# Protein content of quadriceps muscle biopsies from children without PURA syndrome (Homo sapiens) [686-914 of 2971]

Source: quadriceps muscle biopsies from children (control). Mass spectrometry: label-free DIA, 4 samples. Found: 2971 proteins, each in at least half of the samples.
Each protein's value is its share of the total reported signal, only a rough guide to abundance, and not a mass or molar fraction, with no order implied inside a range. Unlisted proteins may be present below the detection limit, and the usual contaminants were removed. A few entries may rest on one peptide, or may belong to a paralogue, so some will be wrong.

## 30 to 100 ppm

| symbol | protein name |
| --- | --- |
| ACTR1A | Alpha-centractin |
| ADH5 | Alcohol dehydrogenase class-3 |
| AFG3L2 | Mitochondrial inner membrane m-AAA protease component AFG3L2 |
| AKR1C1 | Aldo-keto reductase family 1 member C1 |
| ANP32A | Acidic leucine-rich nuclear phosphoprotein 32 family member A |
| APOO | MICOS complex subunit MIC26 |
| ARPC4 | Actin-related protein 2/3 complex subunit 4 |
| ATIC | Bifunctional purine biosynthesis protein ATIC |
| ATP5F1E/ATP5F1EP2 | ATP synthase F(1) complex subunit epsilon, mitochondrial |
| BAG3 | BAG family molecular chaperone regulator 3 |
| BCAM | Basal cell adhesion molecule |
| BDH1 | D-beta-hydroxybutyrate dehydrogenase, mitochondrial |
| BLVRA | Biliverdin reductase A |
| C11orf54 | Ester hydrolase C11orf54 |
| C1QBP | Complement component 1 Q subcomponent-binding protein, mitochondrial |
| CAB39 | Calcium-binding protein 39 |
| CALU | Calumenin |
| CAMK2D | Calcium/calmodulin-dependent protein kinase type II subunit delta |
| CAMK2G | Calcium/calmodulin-dependent protein kinase type II subunit gamma |
| CANX | Calnexin |
| CARNS1 | Carnosine synthase 1 |
| CDC37 | Hsp90 co-chaperone Cdc37 |
| CDC42 | Cell division control protein 42 homolog |
| CDH13 | Cadherin-13 |
| CLTC | Clathrin heavy chain 1 |
| COPS8 | COP9 signalosome complex subunit 8 |
| COQ7 | NADPH-dependent 3-demethoxyubiquinone 3-hydroxylase, mitochondrial |
| COX17 | Cytochrome c oxidase copper chaperone |
| COX8A | Cytochrome c oxidase subunit 8A, mitochondrial |
| CPA3 | Mast cell carboxypeptidase A |
| CPNE2 | Copine-2 |
| CSE1L | Exportin-2 |
| CYB5B | Cytochrome b5 type B |
| DCTN2 | Dynactin subunit 2 |
| DDOST | Dolichyl-diphosphooligosaccharide--protein glycosyltransferase 48 kDa subunit |
| DGLUCY | D-glutamate cyclase, mitochondrial |
| DHRS7B | Dehydrogenase/reductase SDR family member 7B |
| DSP | Desmoplakin |
| DSTN | Destrin |
| EIF2S1 | Eukaryotic translation initiation factor 2 subunit 1 |
| ELOB | Elongin-B |
| EPDR1 | Mammalian ependymin-related protein 1 |
| EPHX1 | Epoxide hydrolase 1 |
| ERLIN2 | Erlin-2 |
| ERP29 | Endoplasmic reticulum resident protein 29 |
| FAU | Ubiquitin-like FUBI-ribosomal protein eS30 fusion protein |
| GGCT | Gamma-glutamylcyclotransferase |
| GLOD4 | Glyoxalase domain-containing protein 4 |
| GNAI1 | Guanine nucleotide-binding protein G(i) subunit alpha-1 |
| GNAI2 | Guanine nucleotide-binding protein G(i) subunit alpha-2 |
| GNAS | Guanine nucleotide-binding protein G(s) subunit alpha isoforms short |
| GPD2 | Glycerol-3-phosphate dehydrogenase, mitochondrial |
| HEBP2 | Heme-binding protein 2 |
| HIBCH | 3-hydroxyisobutyryl-CoA hydrolase, mitochondrial |
| HLA-C | HLA class I histocompatibility antigen, C alpha chain |
| HNRNPC | Heterogeneous nuclear ribonucleoproteins C1/C2 |
| HNRNPH1 | Heterogeneous nuclear ribonucleoprotein H |
| HNRNPM | Heterogeneous nuclear ribonucleoprotein M |
| HP1BP3 | Heterochromatin protein 1-binding protein 3 |
| HSD17B10 | 3-hydroxyacyl-CoA dehydrogenase type-2 |
| HSDL2 | Hydroxysteroid dehydrogenase-like protein 2 |
| HSPA4 | Heat shock 70 kDa protein 4 |
| IARS2 | Isoleucine--tRNA ligase, mitochondrial |
| IDH1 | Isocitrate dehydrogenase [NADP] cytoplasmic |
| IDH3G | Isocitrate dehydrogenase [NAD] subunit gamma, mitochondrial |
| IGHV3-33/IGHV3-30-3 | Immunoglobulin heavy variable 3-33 |
| IGHV4-34 | Immunoglobulin heavy variable 4-34 |
| IGKV2-28/IGKV2-40/IGKV2D-40/… | Immunoglobulin kappa variable 2-28 |
| IGKV3-20 | Immunoglobulin kappa variable 3-20 |
| IGLL5 | Immunoglobulin lambda-like polypeptide 5 |
| IMPA1 | Inositol monophosphatase 1 |
| IMPA2 | Inositol monophosphatase 2 |
| IPO5 | Importin-5 |
| KARS1 | Lysine--tRNA ligase |
| KNG1 | Kininogen-1 |
| LAMA5 | Laminin subunit alpha-5 |
| LASP1 | LIM and SH3 domain protein 1 |
| LRRC47 | Leucine-rich repeat-containing protein 47 |
| MAP4 | Microtubule-associated protein 4 |
| MBP | Myelin basic protein |
| MFAP5 | Microfibrillar-associated protein 5 |
| MT-ND4 | NADH-ubiquinone oxidoreductase chain 4 |
| MYL6 | Myosin light polypeptide 6 |
| NAPA | Alpha-soluble NSF attachment protein |
| NAXE | NAD(P)H-hydrate epimerase |
| NDUFA7 | NADH dehydrogenase [ubiquinone] 1 alpha subcomplex subunit 7 |
| NDUFB2 | NADH dehydrogenase [ubiquinone] 1 beta subcomplex subunit 2, mitochondrial |
| NEDD8 | Ubiquitin-like protein NEDD8 |
| NME2 | Nucleoside diphosphate kinase B |
| NRAP | Nebulin-related-anchoring protein |
| NSFL1C | NSFL1 cofactor p47 |
| NT5C1A | Cytosolic 5'-nucleotidase 1A |
| PAFAH1B1 | Platelet-activating factor acetylhydrolase IB subunit beta |
| PARVB | Beta-parvin |
| PFN2 | Profilin-2 |
| PGD | 6-phosphogluconate dehydrogenase, decarboxylating |
| PI4KA | Phosphatidylinositol 4-kinase alpha |
| PPME1 | Protein phosphatase methylesterase 1 |
| PPP1R3A | Protein phosphatase 1 regulatory subunit 3A |
| PPP2R2A | Serine/threonine-protein phosphatase 2A 55 kDa regulatory subunit B alpha isoform |
| PRKACA | cAMP-dependent protein kinase catalytic subunit alpha |
| PSMA2 | Proteasome subunit alpha type-2 |
| PSMA5 | Proteasome subunit alpha type-5 |
| PSMB7 | Proteasome subunit beta type-7 |
| PSMC1 | 26S proteasome regulatory subunit 4 |
| PSMC3 | 26S proteasome regulatory subunit 6A |
| PTPA | Serine/threonine-protein phosphatase 2A activator |
| PURA | Transcriptional activator protein Pur-alpha |
| RAB11B | Ras-related protein Rab-11B |
| RAB1B | Ras-related protein Rab-1B |
| RAB2A | Ras-related protein Rab-2A |
| RALB | Ras-related protein Ral-B |
| RPL18 | Large ribosomal subunit protein eL18 |
| RPL24 | Large ribosomal subunit protein eL24 |
| RPL35 | Large ribosomal subunit protein uL29 |
| RPL35A | Large ribosomal subunit protein eL33 |
| RPN1 | Dolichyl-diphosphooligosaccharide--protein glycosyltransferase subunit 1 |
| RPS10 | Small ribosomal subunit protein eS10 |
| RPS12 | Small ribosomal subunit protein eS12 |
| RPS14 | Small ribosomal subunit protein uS11 |
| RPS19 | Small ribosomal subunit protein eS19 |
| S100A4 | Protein S100-A4 |
| SBDS | Ribosome maturation protein SBDS |
| SERPINB1 | Leukocyte elastase inhibitor |
| SIRT5 | NAD-dependent protein deacylase sirtuin-5, mitochondrial |
| SMTNL2 | Smoothelin-like protein 2 |
| SNTA1 | Alpha-1-syntrophin |
| SNX3 | Sorting nexin-3 |
| SOD3 | Extracellular superoxide dismutase [Cu-Zn] |
| SPEG | Striated muscle preferentially expressed protein kinase |
| SRSF7 | Serine/arginine-rich splicing factor 7 |
| STOM | Stomatin |
| SUMO2 | Small ubiquitin-related modifier 2 |
| SYNGR2 | Synaptogyrin-2 |
| SYPL1 | Synaptophysin-like protein 1 |
| TINAGL1 | Tubulointerstitial nephritis antigen-like |
| TMOD1 | Tropomodulin-1 |
| TMT1A | Thiol S-methyltransferase TMT1A |
| TPSB2/TPSAB1 | Tryptase beta-2 |
| TPT1 | Translationally-controlled tumor protein |
| TRIM4 | E3 ubiquitin-protein ligase TRIM4 |
| TUBA8 | Tubulin alpha-8 chain |
| UBE2M | NEDD8-conjugating enzyme Ubc12 |
| UQCRH | Cytochrome b-c1 complex subunit 6, mitochondrial |
| USO1 | General vesicular transport factor p115 |
| USP5 | Ubiquitin carboxyl-terminal hydrolase 5 |
| UTRN | Utrophin |
| VAPA | Vesicle-associated membrane protein-associated protein A |
| VAPB | Vesicle-associated membrane protein-associated protein B/C |
| VWA3A | von Willebrand factor A domain-containing protein 3A |
| YWHAH | 14-3-3 protein eta |

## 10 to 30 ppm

| gene name | description |
| --- | --- |
| ABLIM2 | Actin-binding LIM protein 2 |
| ACO1 | Cytoplasmic aconitate hydratase |
| ACTR3 | Actin-related protein 3 |
| ADH1B | All-trans-retinol dehydrogenase [NAD(+)] ADH1B |
| ALDH7A1 | Alpha-aminoadipic semialdehyde dehydrogenase |
| APEH | Acylamino-acid-releasing enzyme |
| APOH | Beta-2-glycoprotein 1 |
| ASB2 | Ankyrin repeat and SOCS box protein 2 |
| ATP5IF1 | ATPase inhibitor, mitochondrial |
| CACNB1 | Voltage-dependent L-type calcium channel subunit beta-1 |
| CAND2 | Cullin-associated NEDD8-dissociated protein 2 |
| CAV3 | Caveolin-3 |
| CCT2 | T-complex protein 1 subunit beta |
| CCT3 | T-complex protein 1 subunit gamma |
| CCT4 | T-complex protein 1 subunit delta |
| CCT6B | T-complex protein 1 subunit zeta-2 |
| CLIC5 | Chloride intracellular channel protein 5 |
| CNDP2 | Cytosolic non-specific dipeptidase |
| CNN1 | Calponin-1 |
| COL21A1 | Collagen alpha-1(XXI) chain |
| CRYZ | Quinone oxidoreductase |
| DARS1 | Aspartate--tRNA ligase, cytoplasmic |
| DDAH1 | N(G),N(G)-dimethylarginine dimethylaminohydrolase 1 |
| DDX39B | Spliceosome RNA helicase DDX39B |
| DHRS7C | Dehydrogenase/reductase SDR family member 7C |
| DPYSL2 | Dihydropyrimidinase-related protein 2 |
| ECI2 | Enoyl-CoA delta isomerase 2 |
| ENDOD1 | Endonuclease domain-containing 1 protein |
| FIS1 | Mitochondrial fission 1 protein |
| FXR1 | RNA-binding protein FXR1 |
| GHITM | Growth hormone-inducible transmembrane protein |
| GLUD1 | Glutamate dehydrogenase 1, mitochondrial |
| GPS1 | COP9 signalosome complex subunit 1 |
| GPX3 | Glutathione peroxidase 3 |
| GRB2 | Growth factor receptor-bound protein 2 |
| GSTK1 | Glutathione S-transferase kappa 1 |
| HNRNPA1 | Heterogeneous nuclear ribonucleoprotein A1 |
| IGHM | Immunoglobulin heavy constant mu |
| IGHV1-2 | Immunoglobulin heavy variable 1-2 |
| KLC1 | Kinesin light chain 1 |
| LTA4H | Leukotriene A-4 hydrolase |
| MYADM | Myeloid-associated differentiation marker |
| NDUFB6 | NADH dehydrogenase [ubiquinone] 1 beta subcomplex subunit 6 |
| NDUFS6 | NADH dehydrogenase [ubiquinone] iron-sulfur protein 6, mitochondrial |
| NNMT | Nicotinamide N-methyltransferase |
| NONO | Non-POU domain-containing octamer-binding protein |
| PDAP1 | 28 kDa heat- and acid-stable phosphoprotein |
| PLP2 | Proteolipid protein 2 |
| POSTN | Periostin |
| PPIB | Peptidyl-prolyl cis-trans isomerase B |
| PSMC2 | 26S proteasome regulatory subunit 7 |
| PSMD14 | 26S proteasome non-ATPase regulatory subunit 14 |
| PSMD3 | 26S proteasome non-ATPase regulatory subunit 3 |
| PSMD8 | 26S proteasome non-ATPase regulatory subunit 8 |
| RPL28 | Large ribosomal subunit protein eL28 |
| RPL34 | Large ribosomal subunit protein eL34 |
| RPL3L | Ribosomal protein uL3-like |
| RPLP1 | Large ribosomal subunit protein P1 |
| RPS21 | Small ribosomal subunit protein eS21 |
| RPS27L | Ribosomal protein eS27-like |
| RPS5 | Small ribosomal subunit protein uS7 |
| RRAS | Ras-related protein R-Ras |
| SERPING1 | Plasma protease C1 inhibitor |
| SGCA | Alpha-sarcoglycan |
| SKP1 | S-phase kinase-associated protein 1 |
| SLC37A4 | Glucose-6-phosphate exchanger SLC37A4 |
| SMDT1 | Essential MCU regulator, mitochondrial |
| SNRNP70 | U1 small nuclear ribonucleoprotein 70 kDa |
| SRSF2 | Serine/arginine-rich splicing factor 2 |
| SVIL | Supervillin |
| TAF15 | TATA-binding protein-associated factor 2N |
| TST | Thiosulfate sulfurtransferase |
| TUBA1C | Tubulin alpha-1C chain |
| TUBA3C/TUBA3D | Tubulin alpha-3C chain |
| TWF2 | Twinfilin-2 |
| UBL5 | Ubiquitin-like protein 5 |
| VPS4A | Vacuolar protein sorting-associated protein 4A |
| XPNPEP1 | Xaa-Pro aminopeptidase 1 |